F1P5H3 (SDE2 telomere maintenance homolog), Gallus gallus

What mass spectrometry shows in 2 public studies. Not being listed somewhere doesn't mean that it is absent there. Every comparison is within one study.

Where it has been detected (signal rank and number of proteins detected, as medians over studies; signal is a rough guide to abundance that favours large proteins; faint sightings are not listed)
- chondrogenic micromass culture | no. 3700 of 5900 (1 study)
- DT40 cells | no. 3800 of 6100 (1 study)

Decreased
- chondrogenic micromass cultures from chicken embryonic limb bud chondroprogenitor cells | day 15 vs day 1 of chondrogenic culture | quantified only in Day 1 (n=3)
- chondrogenic micromass cultures from chicken embryonic limb bud chondroprogenitor cells | day 6 vs day 1 of chondrogenic culture | 2.6x (n=3)